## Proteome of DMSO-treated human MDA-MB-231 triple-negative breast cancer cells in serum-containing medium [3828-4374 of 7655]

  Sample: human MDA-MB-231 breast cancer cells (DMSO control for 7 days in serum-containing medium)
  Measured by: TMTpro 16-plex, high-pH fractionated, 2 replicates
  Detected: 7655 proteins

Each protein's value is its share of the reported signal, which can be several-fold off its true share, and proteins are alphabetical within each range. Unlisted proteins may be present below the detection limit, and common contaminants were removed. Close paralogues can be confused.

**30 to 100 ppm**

  ABCB7
  ABHD12
  ABLIM1
  ACADSB
  ACOT8
  ACSF3
  ADO
  AFF4
  AGFG2
  AGPAT5
  AKT3
  ALDH4A1
  AMOTL2
  ANK1
  ANTXR1
  AP4E1
  APBB2
  ARFIP2
  ARFRP1
  ARHGAP45
  ARHGEF11
  ARID2
  ARK2N
  ARL6IP1
  ARL6IP5
  ARMC1
  ARMCX1
  ARMH3
  ARPIN
  ASCC1
  ASPM
  ATG5
  ATP2B4
  ATRN
  BCHE
  BCKDHB
  BCL2L13
  BECN1
  BLVRB
  BRD9
  BRIP1
  BSDC1
  C12orf57
  C18orf32
  C1GALT1C1
  C1orf52
  C7orf25
  CA13
  CAAP1
  CALCOCO1
  CASP4
  CASP6
  CASP8AP2
  CBX4
  CCDC51
  CCDC9
  CCNA2
  CCNB2
  CCNDBP1
  CCNL1
  CCPG1
  CD81
  CD9
  CDC42EP3
  CDCA2
  CDCA7L
  CDK5RAP1
  CDKN2AIPNL
  CDKN2C
  CELF2
  CENPC
  CEP135
  CEP290
  CEP350
  CEP43
  CETN3
  CHCHD4
  CHD1L
  CHD9
  CHKA
  CISD1
  CLASRP
  CLIP2
  CLP1
  CLPTM1L
  CNOT11
  COA3
  COA4
  COA6
  COL12A1
  COMMD10
  COMMD3
  COX7A2L
  COX7C
  CRAT
  CRTC2
  CXXC1
  CYLD
  DAG1
  DAP
  DCBLD2
  DDI2
  DDX19A
  DERL1
  DGLUCY
  DHRS1
  DHRS7
  DHX35
  DIS3L
  DKK1
  DNAJB4
  DNAJC21
  DNAJC5
  DNASE2
  DOP1B
  DPAGT1
  DPH1
  DPH2
  DSCC1
  DTL
  DUSP3
  DVL2
  DYNC2H1
  EAPP
  EIF1AD
  EMC3
  EMC4
  EMSY
  EPHB2
  ERCC5
  ERF
  ERGIC1
  ERI1
  ESCO1
  ESPL1
  EVI2B
  EVI5L
  EXOSC4
  EXT2
  EXTL3
  F11R
  FADS2
  FAM162A
  FAM32A
  FAM83G
  FBXO22
  FBXO30
  FBXW11
  FDFT1
  FERMT1
  FKBP7
  FKBPL
  FLCN
  FOXK2
  FOXRED1
  FRA10AC1
  FTL
  FUNDC2
  FZD2
  GATD3B
  GGA2
  GGA3
  GGNBP2
  GINS2
  GINS4
  GLIPR1
  GLRX5
  GMNN
  GMPPA
  GMPPB
  GNA11
  GNB1
  GOLGA1
  GOLGA7
  GOLM2
  GON7
  GPAA1
  GPAT4
  GPATCH11
  GPN1
  GPRIN1
  GPT2
  GRK2
  GSK3A
  GSK3B
  GTF2A1
  GTPBP1
  GTPBP3
  GUK1
  H2AC6
  H2BC12L
  HABP4
  HARS2
  HAUS3
  HLA-DRA
  HPS6
  HTRA2
  IAH1
  IDH3G
  IFRD1
  IFRD2
  IL6ST
  IMPDH1
  INPP4B
  INTS12
  INTS14
  INTS5
  INTS6
  IPO8
  IRF2BPL
  IRS1
  IRS2
  ITPR1
  JADE2
  JMJD6
  JUND
  JUP
  KAT7
  KDELR1
  KIAA0319L
  KIDINS220
  KIF21A
  KIF3A
  KIFAP3
  KMT2B
  KMT2D
  KTI12
  L3HYPDH
  LAMB1
  LAMTOR2
  LANCL1
  LGMN
  LIPA
  LRCH3
  LRRC1
  LRRC41
  LRRC8A
  LRRFIP2
  LYPLAL1
  MAEA
  MAGI1
  MAGT1
  MAK16
  MAP1LC3B
  MAP4K4
  MARK3
  MASTL
  MBD1
  MED30
  MEF2D
  MEMO1
  MFSD10
  MGST1
  MICALL2
  MICU2
  MID1
  MIOS
  MMS22L
  MOCOS
  MORC3
  MOV10
  MPG
  MPI
  MPZL1
  MRPL13
  MRPL22
  MRPL24
  MRPL28
  MRPL35
  MRPL4
  MRPL40
  MRPL41
  MRPL48
  MRPL49
  MRPL50
  MRPL55
  MRPS10
  MRPS11
  MRPS12
  MRPS17
  MRPS18B
  MRPS30
  MSI2
  MTMR14
  MTNAP1
  MTO1
  MTRR
  MTX1
  MTX2
  MYD88
  MYO19
  N4BP1
  NAA20
  NAV1
  NBR1
  NCK1
  NCKIPSD
  NCOA3
  NCOA6
  NDUFA12
  NDUFA13
  NDUFA5
  NDUFAB1
  NDUFB5
  NDUFC2
  NDUFS5
  NDUFS8
  NFKBIE
  NFRKB
  NFX1
  NFYC
  NGDN
  NIPSNAP1
  NIPSNAP2
  NQO1
  NR2C2AP
  NT5C
  NT5DC2
  NTPCR
  NUDT2
  NUDT3
  OBSL1
  ORC1
  ORC5
  OSBPL11
  OSBPL2
  OTUD6B
  OTUD7B
  PAAF1
  PANK2
  PARP12
  PARP14
  PARS2
  PCCA
  PDCD6
  PDIA5
  PDZD8
  PEG10
  PGAM5
  PHACTR4
  PHF14
  PHF23
  PHRF1
  PHYHD1
  PI4KA
  PI4KB
  PIEZO1
  PIGK
  PIKFYVE
  PIP4P1
  PLA2G15
  PLD3
  PLEKHO2
  PNPO
  POGLUT1
  POLR2I
  POLR2J
  POMGNT1
  PPP4R3B
  PRKAG1
  PRKCE
  PRKRA
  PRKRIP1
  PRPF38A
  PRPF39
  PRR11
  PSMB9
  PTER
  PTPN9
  PYM1
  QDPR
  RAB27A
  RAB29
  RABGAP1L
  RAC2
  RAD51AP1
  RAD54B
  RALA
  RALGAPA1
  RAMAC
  RBCK1
  RBL1
  RBM42
  RBM7
  RCC1L
  RECQL5
  RFPL4AL1
  RFX1
  RHBDF2
  RHOT2
  RIC8B
  RIOK2
  ROR1
  RPAP1
  RPE
  RPL26
  RPP40
  RPS19BP1
  RSBN1L
  RSL24D1
  RTN3
  RTN4IP1
  RUSF1
  S100A16
  SAMD4B
  SAP30
  SAR1A
  SCARB1
  SCFD2
  SCO2
  SDC1
  SDC4
  SDE2
  SDHAF2
  SEC14L1
  SEC14L2
  SELENOF
  SELENOH
  SERPINE1
  SHARPIN
  SIN3B
  SKIC2
  SKIC3
  SLC20A1
  SLC25A12
  SLC25A15
  SLC27A1
  SLC30A9
  SLC35A4
  SLC38A10
  SLC43A3
  SLC5A3
  SLC7A11
  SLC7A6OS
  SMARCB1
  SMG6
  SMIM12
  SMYD2
  SMYD5
  SNF8
  SNRPF
  SNX15
  SNX7
  SOS1
  SPG21
  SPG7
  SPIN1
  SPTY2D1
  SS18
  STAT2
  STAT6
  STK3
  STRN4
  STX4
  STX6
  STX8
  SYTL2
  SZRD1
  TAB1
  TADA3
  TAF2
  TANC1
  TANC2
  TANGO6
  TANK
  TAP2
  TAPBP
  TARBP2
  TBC1D24
  TBP
  TCF20
  TDP2
  TEX2
  TEX30
  TFAP4
  TFB1M
  THG1L
  TIAM1
  TIPIN
  TLE3
  TMA7
  TMOD2
  TMSB15B
  TMSB4X
  TNFAIP2
  TNFRSF10B
  TOP3B
  TOR1A
  TRAFD1
  TRERF1
  TRIAP1
  TRIM24
  TRIM26
  TRIM5
  TRMT2A
  TRUB1
  TSC22D1
  TSR2
  TSSC4
  TTC9C
  TYK2
  UAP1L1
  UBA5
  UBA7
  UBAC1
  UBE2E3
  UBE2H
  UGGT2
  UHRF2
  UNC13B
  UNG
  UQCC2
  URGCP
  URI1
  USE1
  UTP3
  UXT
  VIPAS39
  VPS13B
  VPS39
  VTI1B
  WASHC2A
  WDR37
  WDR45B
  WDR76
  WDR89
  WRAP53
  WWC2
  WWP2
  WWTR1
  XPNPEP3
  YEATS4
  YIPF4
  YOD1
  ZCCHC17
  ZCCHC3
  ZCCHC9
  ZEB1
  ZFAND3
  ZFP36L1
  ZFP91
  ZFPL1
  ZFYVE19
  ZGPAT
  ZNF428
  ZNF574
  ZNHIT3